## Tpx2, TPX2, microtubule nucleation factor in Rattus norvegicus

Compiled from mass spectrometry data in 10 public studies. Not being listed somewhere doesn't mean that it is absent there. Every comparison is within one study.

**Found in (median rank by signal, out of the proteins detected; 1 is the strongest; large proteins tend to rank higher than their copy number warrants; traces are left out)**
* heart primordium; no. 1000 of 7200 (1 study)
* R28 cells; no. 860 of 4200 (1 study)
* primitive heart tube; no. 1500 of 7100 (1 study)
* INS-1 cells; no. 1300 of 5000 (1 study)
* primary hepatocytes; no. 1200 of 2200 (1 study)
* liver; no. 2200 of 4100 (1 study)
* spermatocytes; no. 2600 of 4300 (1 study)
* testis; no. 3000 of 5600 (1 study)
* Sertoli cells; no. 3000 of 4400 (1 study)
* INS-1E cells; no. 4900 of 10000 (1 study)

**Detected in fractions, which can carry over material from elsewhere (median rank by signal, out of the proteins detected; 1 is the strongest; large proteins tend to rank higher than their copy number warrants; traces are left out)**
* INS-1E cells, nucleus; no. 2400 of 9300 (1 study)

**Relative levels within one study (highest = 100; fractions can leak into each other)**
* fractions of INS-1E cells: nucleus 100, membranes 71, whole 29, cytoplasm 8

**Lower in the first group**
* thapsigargin 200 nM (16 h) vs untreated, in rat INS-1E insulinoma cells: 1.4x (n=2)
* thapsigargin 200 nM (24 h) vs untreated, in rat INS-1E insulinoma cells: 1.5x (n=2)
* palmitate 0.4 mM (24 h) vs untreated, in rat INS-1E insulinoma cells: 1.9x (n=2)

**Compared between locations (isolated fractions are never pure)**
* cytoplasm vs total lysate, in Rattus norvegicus INS-1E cells: 4.1x lower (n=3)
* membrane fraction vs total lysate, in Rattus norvegicus INS-1E cells: 1.9x higher (n=3)
* nucleus vs total lysate, in Rattus norvegicus INS-1E cells: 3.3x higher (n=3)

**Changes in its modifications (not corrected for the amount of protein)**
* S121 and/or S125 phosphorylation (D3ZA78): TPA vs untreated, in differentiated rat L6 myotubes: 2.2x lower (n=3)
* S121 and/or S125 phosphorylation (D3ZA78): hyperosmotic stress vs untreated, in differentiated rat L6 myotubes: 2.7x lower (n=3)